## Homo sapiens LDHD Probable D-lactate dehydrogenase, mitochondrial [Q86WU2]

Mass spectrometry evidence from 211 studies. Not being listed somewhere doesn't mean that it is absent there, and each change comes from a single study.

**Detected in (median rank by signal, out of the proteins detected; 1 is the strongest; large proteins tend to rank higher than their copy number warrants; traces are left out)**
• right ventricle myocardium [rank 330 of 2600 (1 study)]
• right atrium [rank 540 of 5200 (2 studies, 470 to 600)]
• interventricular septum [rank 570 of 5400 (1 study)]
• kidney tubulointerstitium [rank 650 of 6800 (1 study)]
• primary hepatocytes [rank 560 of 4900 (3 studies, 560 to 780)]
• left ventricle myocardium [rank 420 of 2700 (3 studies, 420 to 530)]
• kidney cortex [rank 620 of 4600 (2 studies)]
• hepatocytes [rank 560 of 3500 (7 studies, 390 to 770)]
• left ventricle [rank 680 of 5000 (5 studies, 340 to 900)]
• left atrium [rank 700 of 5300 (1 study)]
• liver [rank 690 of 4700 (19 studies, middle half 570 to 820)]
• rectal cancer [rank 640 of 4000 (1 study)]
• liver spheroids [rank 620 of 3700 (2 studies, 440 to 800)]
• kidney tubules [rank 760 of 5000 (1 study)]
• kidney [rank 650 of 3000 (9 studies, middle half 610 to 820)]
• heart left ventricle [rank 700 of 3100 (5 studies, 500 to 950)]
• hepatocyte spheroids [rank 720 of 3200 (3 studies, 580 to 750)]
• Caco-2 cells [rank 960 of 5200 (3 studies, 810 to 1300)]
• heart [rank 770 of 3100 (4 studies, 590 to 1200)]
• soleus muscle [rank 960 of 4700 (2 studies, 810 to 1100)]
• myocardium [rank 810 of 2800 (1 study)]
• adipocytes [rank 970 of 3700 (2 studies, 650 to 1300)]
• HepaRG cells [rank 780 of 2200 (3 studies, 730 to 800)]
• LNCaP cells [rank 1500 of 6000 (7 studies, 510 to 2700)]
• right atrial appendage [rank 1200 of 3900 (1 study)]
• LNCaP AI cells [rank 1700 of 6700 (1 study)]
• skeletal muscle fibers [rank 1100 of 2400 (4 studies, 800 to 2000)]
• thoracic aorta [rank 1800 of 6800 (1 study)]
• prostate tumor orthograft (Homo sapiens with Mus musculus) [rank 1300 of 2700 (1 study)]
• Merkel cell carcinoma xenograft tumor (Homo sapiens with Mus musculus) [rank 2700 of 11000 (1 study)]
• skeletal muscle [rank 1400 of 2700 (9 studies, middle half 930 to 1900)]
• pancreas [rank 2000 of 5400 (4 studies, 1600 to 2600)]
• metastatic pancreatic ductal adenocarcinoma tumor [rank 2300 of 7000 (1 study)]
• colon mucosa [rank 1700 of 3700 (4 studies, 1300 to 2400)]
• type 1 skeletal muscle fibers [rank 1300 of 1900 (1 study)]
• prefrontal cortex [rank 2700 of 8500 (1 study)]
• exocrine pancreas parenchyma [rank 2300 of 5900 (1 study)]
• exocrine pancreas [rank 2300 of 5800 (2 studies, 2300 to 2400)]
• colon goblet cells [rank 2500 of 6800 (1 study)]
• T47D cells [rank 2400 of 5900 (3 studies, 1700 to 3900)]
• bone marrow plasma cells [rank 1700 of 2800 (1 study)]
• visceral adipose tissue [rank 1600 of 2500 (1 study)]
• synovial membrane [rank 2700 of 7000 (1 study)]
• left atrial appendage [rank 1500 of 2200 (1 study)]
• intestinal organoid monolayers (Homo sapiens with microbial community) [rank 2600 of 6300 (1 study)]
• temporal lobe [rank 2000 of 3800 (1 study)]
• germinal vesicle oocytes [rank 2600 of 6000 (1 study)]
• cerebral cortex [rank 2600 of 6100 (2 studies, 2600 to 2700)]
• 2-cell embryo [rank 2600 of 6100 (1 study)]
• medulla oblongata [rank 1900 of 2900 (1 study)]
• occipital artery [rank 2300 of 4200 (1 study)]
• brainstem [rank 2200 of 4000 (1 study)]
• subcutaneous adipose tissue [rank 2500 of 4800 (2 studies, 1900 to 3200)]
• mammary xenograft tumor (Homo sapiens with Mus musculus) [rank 3400 of 8100 (1 study)]
• colon organoids [rank 3300 of 7400 (1 study)]
• esophagus [rank 3000 of 6000 (1 study)]
• frontal cortex [rank 2500 of 4100 (3 studies, 2200 to 4000)]
• HepG2 cells [rank 3400 of 7800 (12 studies, middle half 3000 to 4200)]
• pancreatic stroma [rank 2900 of 5300 (1 study)]
• substantia nigra [rank 2900 of 5000 (2 studies, 2400 to 3300)]
• anterior lens capsule [rank 3000 of 5500 (1 study)]
• blastocyst [rank 3100 of 5800 (1 study)]
• colorectal tumor [rank 4100 of 10000 (1 study)]
• colon [rank 2800 of 4600 (4 studies, 2100 to 3500)]
• hippocampus [rank 2900 of 4800 (1 study)]
• perirhinal cortex [rank 3000 of 4900 (1 study)]
• MCF7 cells [rank 3800 of 7800 (7 studies, 3600 to 5300)]
• THP-1 macrophages [rank 3200 of 5600 (1 study)]
• trophectoderm-like cells [rank 4100 of 8600 (1 study)]
• pluripotent stem cells [rank 3500 of 5600 (1 study)]
• THP-1 cells [rank 3600 of 6000 (2 studies, 2900 to 4400)]
• MCF7 and T47D cells [rank 4100 of 7400 (1 study)]
• pancreatic islets [rank 4000 of 6900 (1 study)]
• cultured adipocytes [rank 3800 of 6000 (1 study)]
• embryonic stem cells [rank 4500 of 8100 (2 studies, 2900 to 6100)]
• liver metastasis [rank 4200 of 7000 (1 study)]
• adrenal gland [rank 4200 of 6900 (2 studies, 3300 to 5100)]
• CA1 region of hippocampus [rank 3700 of 5300 (1 study)]
• A549 cells [rank 4500 of 7900 (1 study)]
• Hs 578T cells [rank 3700 of 5500 (1 study)]
• iPSC-derived cardiomyocytes [rank 5300 of 11000 (1 study)]
• white matter [rank 4200 of 6900 (1 study)]
• prostate cancer cells [rank 5100 of 9600 (1 study)]
• induced hepatocytes [rank 4000 of 5900 (1 study)]
• OPM-2 cells [rank 4800 of 8100 (1 study)]
• GP2d cells [rank 4400 of 6700 (1 study)]
• embryoid bodies [rank 5300 of 9500 (1 study)]
• induced pluripotent stem cells [rank 4700 of 7300 (3 studies, 3700 to 5500)]
• MDA-MB-231 cells [rank 4600 of 7000 (1 study)]
• breast [rank 4800 of 7300 (1 study)]
• valve interstitial cells [rank 5000 of 7600 (1 study)]
• iPSC-derived macrophages [rank 5500 of 9100 (1 study)]
• BT-549 cells [rank 4900 of 7000 (1 study)]
• TT cells [rank 5400 of 8100 (1 study)]
• SK-MEL-28 cells [rank 6600 of 11000 (1 study)]
• LS180 cells [rank 6700 of 11000 (1 study)]
• lung [rank 6600 of 9800 (2 studies, 6000 to 7200)]

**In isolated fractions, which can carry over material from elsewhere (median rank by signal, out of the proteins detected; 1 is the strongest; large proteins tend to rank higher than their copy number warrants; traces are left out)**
• liver, mitochondria [rank 130 of 520 (1 study)]
• liver, low-speed pellet [rank 460 of 3600 (1 study)]
• kidney tubulointerstitium, extracellular matrix-enriched fraction [rank 300 of 1500 (1 study)]
• liver, RIPA-insoluble fraction [rank 400 of 1600 (1 study)]
• angular gyrus, sarkosyl-insoluble fraction [rank 2100 of 7500 (1 study)]

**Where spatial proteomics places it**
• nucleus (UniProt gives mitochondrion) [NCI-H1568 cells, NCI-H1975 cells, NCI-H2009 cells, NCI-H727 cells]
• mitochondrion [liver, SGBS adipocytes, THP-1 cells]

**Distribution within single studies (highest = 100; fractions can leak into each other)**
• T47D cells 100, MCF7 cells 28, HCC1419 cells 27, MDA-MB-157 cells 24, down to HCC38 cells 13
• hepatocytes 100, Kupffer cells 4
• adipocytes 100, white adipose tissue 64, stromal vascular fraction 39

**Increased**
• osteogenic induction for 14 days vs growth medium (day 0), mock control cells, in human ASC/TERT1 adipose-derived mesenchymal stem cells carrying an empty vector: 1.7-fold (n=3)
• osteogenic induction for 14 days vs growth medium (day 0), control shRNA cells, in human ASC/TERT1 adipose-derived mesenchymal stem cells carrying a control shRNA vector: 2.4-fold (n=3)
• differentiated cells vs stem cells, in differentiated epithelial cells of human colon organoids grown in vitro vs stem cells of human colon organoids grown in vitro: 2.8-fold (n=3)
• rosiglitazone vs solvent control, in adipocytes differentiated in culture from stromal vascular fraction cells of human subcutaneous adipose tissue: 8.4-fold (n=7)
• STIL vs FOXJ1-negative epithelium, in laser-microdissected epithelial cells from human fallopian tube lesions and high-grade serous carcinoma: 1.7-fold (n=8)
• 14 days on 2D polystyrene vs day 0, in CD34-positive hematopoietic stem cells from mobilized peripheral blood of healthy donors, expanded in vitro: 3-fold (n=4)
• 14 days on 3D PDMS scaffolds vs day 0, in CD34-positive hematopoietic stem cells from mobilized peripheral blood of healthy donors, expanded in vitro: 3-fold (n=4)
• day 60 vs day 5 of maturation, wild type, in human iPSC-derived cardiomyocytes: quantified only in WT day 60 flat (n=3)
• day 60 vs day 5 of maturation, cTnC D65A mutant, in human iPSC-derived cardiomyocytes: quantified only in D65A day 60 flat (n=3)
• HFrEF without right ventricular dysfunction vs non-failing donor hearts, in left ventricular myocardium of human hearts: 2.3-fold (n=10)
• HFrEF with right ventricular dysfunction vs non-failing donor hearts, in left ventricular myocardium of human hearts: 2.1-fold (n=10)
• hepatocellular carcinoma vs intrahepatic cholangiocarcinoma on normal liver, in fresh-frozen tumour tissue from patients with liver or bile duct cancers: 31-fold (n=6)
• apalutamide-resistant vs parental, in human LNCaP prostate cancer cells grown in 2D culture: 2.5-fold (n=3)
• apalutamide-resistant vs parental, in human LNCaP prostate cancer cells grown as 3D organoids in matrix: 1.8-fold (n=4)
• 10 nM R1881 vs ethanol vehicle, in human LNCaP cells grown in charcoal-stripped serum medium: 3.7-fold (n=3)
• CDS2 knockout vs control sgRNA, in human NCI-H2030 lung cancer cells: 1.7-fold (n=4)
• doxycycline-induced CDS2 knockout vs DMSO vehicle, in human OMM2.5 uveal melanoma cells expressing Cas9 with a doxycycline-inducible CDS2 sgRNA: 1.4-fold (n=3)
• RMC-7977 (24 h) vs DMSO, in human PANC-1 pancreatic cancer cells: 2.2-fold (n=3)
• RMC-7977 (168 h) vs DMSO, in human PANC-1 pancreatic cancer cells: 4.4-fold (n=3)
• 500 nM brequinar (24 h) vs DMSO, in human PaTu-8988T pancreatic cancer cells: 1.4-fold (n=3)
• 5 uM brequinar (24 h) vs DMSO, in human PaTu-8988T pancreatic cancer cells: 2-fold (n=3)
• HFrEF with right ventricular dysfunction vs non-failing donor hearts, in right ventricular myocardium of human hearts: 1.5-fold (n=10)
• long-term endurance training vs untrained, in men, in vastus lateralis skeletal muscle of adult men: 1.5-fold (n=9)
• long-term endurance training vs untrained, in women, in vastus lateralis skeletal muscle of adult women: 1.5-fold (n=8)
• early-onset Alzheimer's disease vs age-matched cognitively unimpaired younger controls, in post-mortem middle temporal lobe grey matter from human donors: 1.6-fold (n=11)
• PMA-differentiated M0 macrophages vs undifferentiated THP-1 monocytes, in PMA-differentiated human THP-1 macrophages vs human THP-1 cells: 2-fold (n=3)

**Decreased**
• 22Rv1 prostate cancer cells vs benign RWPE-1 cells, both in MEM, in human 22Rv1 prostate cancer cells vs human RWPE-1 benign prostate epithelial cells: 1.8-fold (n=3)
• adrenocortical tumour vs normal adrenal tissue, in adrenal gland tissue from children: 2-fold (n=32)
• colon tumour vs non-tumour mucosa, in extracellular vesicles isolated from the interstitium of human colon tissue: 5.5-fold (n=10)
• colorectal cancer tumor vs adjacent normal tissue, in colon tissue from colorectal cancer patients: 2.1-fold (n=45)
• late basophilic stage vs proerythroblast/early basophilic stage, in FACS-sorted erythroid cells from in vitro differentiation of human CD34+ hematopoietic stem and progenitor cells: 2-fold (n=4)
• PRMT6 knockout vs none, both in JMJD5 knockout cells, in human HepG2 cells: 1.7-fold (n=3)
• iPSC-derived endothelial cells (day 21) vs undifferentiated iPSCs, in human iPSC-derived endothelial cells vs human induced pluripotent stem cells: quantified only in iPSC (n=3)
• day 17 of differentiation vs day 0, in human induced pluripotent stem cells differentiated into keratinocytes in culture: 2.1-fold (n=5)
• diabetic kidney disease vs non-diseased kidney, in formalin-fixed paraffin-embedded kidney explant tissue from humans: 2-fold (n=5)
• hepatocellular carcinoma tumor vs adjacent non-tumor tissue, in liver tissue from patients with hepatocellular carcinoma: 7.3-fold (n=124)
• hepatocellular carcinoma tumor vs matched adjacent non-tumor tissue, in liver tissue of hepatocellular carcinoma patients: 3.7-fold (n=8)
• lymphocyte-rich hepatocellular carcinoma vs adjacent normal tissue, in formalin-fixed paraffin-embedded liver tissue from patients with hepatocellular carcinoma: 2.3-fold (n=13)
• severe alcohol-related hepatitis vs healthy liver, in RIPA-soluble protein fraction of human liver tissue: 1.9-fold (n=11)
• severe alcohol-related hepatitis vs healthy liver, in RIPA-insoluble protein fraction of human liver tissue: 2.4-fold (n=11)
• squamous cell carcinoma vs adenocarcinoma, in early-stage non-small cell lung cancer tumours: 1.4-fold (n=32)
• large cell neuroendocrine carcinoma vs adenocarcinoma, in early-stage non-small cell lung cancer tumours: 1.7-fold (n=10)
• long-term estrogen-deprived (LTED) vs parental, both serum-starved and unstimulated, in human MCF7 breast cancer cells: 2.9-fold (n=3)
• long-term estrogen deprivation vs parental regular medium, in human MCF7 breast cancer cells: 1.8-fold (n=3)
• palbociclib (7 days) vs DMSO, in serum-containing medium, in human MDA-MB-231 breast cancer cells: 1.5-fold (n=2)
• acinar cell carcinoma vs normal, in formalin-fixed paraffin-embedded pancreas tissue from people: 1.6-fold (n=9)
• pancreatoblastoma vs normal, in formalin-fixed paraffin-embedded pancreas tissue from people: quantified only in normal (n=9)
• pancreatic ductal adenocarcinoma vs normal, in formalin-fixed paraffin-embedded pancreas tissue from people: 1.9-fold (n=9)
• 48 h after enzymatic dissociation vs undissociated monolayer, in human induced pluripotent stem cell-derived retinal pigment epithelium monolayers: 1.8-fold (n=3)
• 2% DMSO vs N2B27 medium without DMSO, in human naive pluripotent stem cells differentiated in 2D culture toward trophectoderm: 2.1-fold
• BAP1 overexpression vs control, in trophoblast organoids derived from human trophoblast stem cells: 1.6-fold (n=3)
• severe obesity vs non-obese controls, in visceral abdominal adipose tissue of adults: 2-fold (n=16)

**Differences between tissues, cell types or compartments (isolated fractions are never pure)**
• primary adipocytes vs stromal vascular fraction, in Homo sapiens: 2.6-fold higher (n=7)
• hepatic stellate cells vs hepatocytes, in Homo sapiens: quantified only in Hepatocytes (n=3)
• left atrium vs left ventricle, in human heart tissue biopsies from patients undergoing mitral valve surgery: 2.9-fold lower (n=3)
• liver sinusoidal endothelial cells vs hepatocytes, in Homo sapiens: quantified only in Hepatocytes (n=3)
• islets vs exocrine tissue, non-pregnant, in Homo sapiens: 2.1-fold lower (n=6)
• whole adipose tissue vs stromal vascular fraction, in Homo sapiens: 1.7-fold higher (n=7)